Title: Protein content of cultured skin fibroblasts from healthy human controls (rows 1–522 of 4706)

Dermal fibroblasts from unaffected people were grown in culture and lysed whole for label-free proteomics. They served as the reference group in a study of FLVCR1-related sensory neuropathy. FLVCR1 is a membrane transporter linked to choline import, heme metabolism and mitochondrial calcium handling.

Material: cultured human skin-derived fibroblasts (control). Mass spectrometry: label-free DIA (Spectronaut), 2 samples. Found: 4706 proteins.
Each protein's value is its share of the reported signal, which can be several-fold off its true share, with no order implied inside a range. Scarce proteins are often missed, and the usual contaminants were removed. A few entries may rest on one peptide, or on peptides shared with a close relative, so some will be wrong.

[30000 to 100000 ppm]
* VIM

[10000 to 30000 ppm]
* ACTBL2
* ANXA2
* ANXA5
* GAPDH
* H4C1
* LDHA
* POTEF

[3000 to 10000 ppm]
* ALDOA
* ANXA1
* EEF2
* ENO1
* FLNA
* FLNC
* HSPA8
* HSPB1
* LGALS1
* LMNA
* MYH9
* PFN1
* PKM
* PPIA
* PPIB
* PRDX1
* SERPINH1
* TUBB
* YWHAZ

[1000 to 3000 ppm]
* AHNAK
* ALDOC
* ANXA6
* ARF4
* ARPC4
* ATP5F1A
* ATP5F1B
* CALD1
* CALR
* CALU
* CANX
* CAP1
* CAPZA1
* CAV1
* CAVIN1
* CCT8
* CFL1
* CKAP4
* CLIC1
* CLTC
* COL1A1
* CORO1C
* CTSB
* CYB5R3
* DDOST
* DPYSL2
* DPYSL4
* DSTN
* EEF1D
* EEF1G
* EHD2
* EIF4A1
* FAU
* FSCN1
* GANAB
* GARS1
* GDI2
* GSTO1
* GSTP1
* H1-5
* HNRNPA2B1
* HNRNPC
* HNRNPK
* HSP90AA1
* HSP90AB1
* HSP90B1
* HSPA2
* HSPA5
* ITGB1
* LDHB
* LGALS3
* LRRC59
* MDH1
* MSN
* MYL6
* NCL
* NME3
* NQO1
* P4HB
* PCBP2
* PDIA3
* PDIA6
* PGK1
* PLEC
* POTEI
* PRDX6
* RAB28
* RAB7A
* RACK1
* RAN
* RCN3
* RDH11
* RNH1
* RPL12
* RPL13
* RPL17
* RPL18
* RPL22
* RPL27
* RPL27A
* RPL38
* RPL4
* RPL6
* RPL7
* RPL7A
* RPLP2
* RPN1
* RPS10
* RPS12
* RPS13
* RPS15A
* RPS16
* RPS18
* RPS2
* RPS25
* RPS28
* RPS3
* RPS6
* RPS7
* RPS9
* RPSA
* RTN4
* S100A10
* S100A4
* SERPINB2
* SH3BGRL3
* SRSF3
* TAGLN
* TAGLN2
* TKT
* TLN1
* TPI1
* TPM4
* TUBB4A
* TUBB4B
* TXNDC5
* UGDH
* VAT1
* VCL
* VCP
* VDAC1
* VDAC2
* WDR1
* YWHAE
* ZYX

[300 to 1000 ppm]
* AARS1
* ABRACL
* ACADVL
* ACLY
* ACOT7
* ACTN1
* ACTN4
* ACTR1A
* ACTR2
* ACTR3
* ADH5
* AHCY
* AHCYL1
* AK1
* AKAP17A
* AKR1B1
* ANPEP
* ANXA11
* ANXA4
* ANXA7
* AP2A1
* AP2B1
* AP2M1
* AP2S1
* ARCN1
* ARF6
* ARHGAP1
* ARHGDIA
* ARPC1B
* ARPC2
* ARPC3
* ARPC5
* ASPH
* ASPM
* ATL3
* ATP1A1
* ATP5MF
* ATP5PO
* ATP6V0C
* BLTP3A
* C2CD2L
* CAND1
* CAPN1
* CAPN2
* CAPNS1
* CAPZA2
* CAPZB
* CAVIN3
* CBR1
* CCT2
* CCT3
* CCT4
* CCT5
* CCT6A
* CCT7
* CD44
* CD59
* CD63
* CD81
* CD99L2
* CDC37
* CDC42
* CFL2
* CKB
* CLIC4
* CMPK1
* CNN2
* COL12A1
* COL1A2
* COL6A1
* COL6A2
* COPA
* COPB1
* COPB2
* COPG1
* COTL1
* CPNE1
* CRTAP
* CRYAB
* CS
* CSE1L
* CSRP1
* CSTB
* CTSD
* CTSZ
* CTTN
* DARS1
* DBN1
* DCTN2
* DDX5
* DYNC1H1
* EED
* EEF1B2
* EHD1
* EIF2S1
* EIF3B
* EIF4H
* EIF5A
* EIF6
* ERP29
* ESD
* ESYT1
* ETFB
* FASN
* FBXL8
* FDXR
* FER
* FER1L6
* FHL1
* FHL2
* FKBP10
* FKBP1A
* FKBP2
* FKBP9
* FLNB
* FN1
* FUBP1
* G3BP1
* G6PD
* GBE1
* GFPT1
* GLO1
* GLS
* GNAI2
* GPI
* GPX8
* GSN
* HADHA
* HADHB
* HDLBP
* HINT1
* HK1
* HM13
* HMGA1
* HNRNPA3
* HNRNPD
* HNRNPH1
* HNRNPL
* HNRNPM
* HNRNPU
* HSPA4
* HSPA4L
* HSPA9
* HSPB6
* HSPB7
* HSPD1
* HSPE1
* IARS1
* IKBIP
* ILF2
* ILF3
* IMPDH2
* IPO5
* IPO7
* IQGAP1
* KHSRP
* KIF5B
* KPNB1
* LAMP1
* LASP1
* LMAN1
* LMAN2
* LMO7
* MAP1A
* MAP1B
* MAP4
* MDH2
* MGST1
* MGST3
* MIB1
* MICU1
* MIF
* MT-ATP6
* MT-CO2
* MTHFD1
* MVP
* MYADM
* MYDGF
* MYH14
* MYL6B
* MYL9
* MYO1C
* MYOF
* NAA10
* NACA4P
* NAGK
* NAP1L1
* NARS1
* NCAPH
* NCOA5
* NEDD8
* NIBAN2
* NME2
* NNMT
* NPM1
* NT5E
* P4HA1
* P4HA2
* PA2G4
* PAFAH1B2
* PCBP1
* PCNA
* PDCD6IP
* PDIA4
* PDLIM7
* PEBP1
* PFN2
* PGAM1
* PGD
* PGLS
* PGRMC2
* PHB1
* PHB2
* PHGDH
* PLIN3
* PLOD1
* PLOD3
* PLP2
* PLPP3
* PLS3
* PPA1
* PPP1R12A
* PPP2CA
* PPP2R1A
* PRDX2
* PRDX3
* PRDX4
* PRDX5
* PRKCSH
* PRKDC
* PRMT1
* PRPF40B
* PSAT1
* PSMA1
* PSMA2
* PSMA4
* PSMA6
* PSMB1
* PSMB2
* PSMB6
* PSMC1
* PSMC2
* PSME1
* PTBP1
* PTGIS
* PTMS
* RAB18
* RAB27A
* RAB5C
* RAD23B
* RANBP1
* RARS1
* RCN1
* RMND1
* RPL10A
* RPL11
* RPL14
* RPL15
* RPL18A
* RPL19
* RPL21
* RPL23
* RPL23A
* RPL24
* RPL28
* RPL29
* RPL3
* RPL31
* RPL34
* RPL35
* RPL36
* RPL5
* RPL8
* RPL9
* RPLP0
* RPLP1
* RPN2
* RPS11
* RPS14
* RPS19
* RPS20
* RPS21
* RPS23
* RPS24
* RPS26
* RPS3A
* RPS4X
* RPS8
* RRBP1
* RUVBL1
* RUVBL2
* S100A11
* S100A13
* S100A6
* SAR1A
* SARS1
* SCP2
* SEC31A
* SEC61A1
* SEC61B
* SEC61G
* SECISBP2
* SEPTIN11
* SEPTIN2
* SEPTIN7
* SEPTIN9
* SERBP1
* SERPINB6
* SERPINE2
* SFPQ
* SH3BGRL
* SHMT2
* SLC1A5
* SLC25A24
* SLC25A3
* SLC25A5
* SLC3A2
* SND1
* SNRPD3
* SNX1
* SNX3
* SNX9
* SOD1
* SPTAN1
* SPTBN1
* SRM
* SRP68
* SRP9
* SRSF1
* SRSF11
* SSR1
* SSR4
* STAT1
* STIP1
* STMN1
* STT3A
* SYNCRIP
* SYNM
* SYPL1
* TALDO1
* TARS1
* TCP1
* TFG
* TGM2
* THBS1
* THY1
* TLN2
* TNPO1
* TNXB
* TPD52L2
* TRIM47
* TUBAL3
* TUBB2A
* TUBB6
* TUFM
* TXN
* TXNDC17
* TXNRD1
* UBA1
* UBE2V1
* UGP2
* USP14
* VAMP3
* VPS35
* WARS1
* XRCC6
* YARS1
* YWHAB
* YWHAH
* YWHAQ

Vimentin, the intermediate filament typical of mesenchymal cells, heads the list. Below it come cytoskeletal and glycolytic proteins such as GAPDH, LDHA, PKM and ENO1, and annexins. Collagen-handling ER proteins like SERPINH1 (HSP47), P4HB and PPIB fit active collagen-secreting fibroblasts, while actin-related entries such as ACTBL2 and POTEF probably reflect peptides shared with the abundant cytoplasmic actins.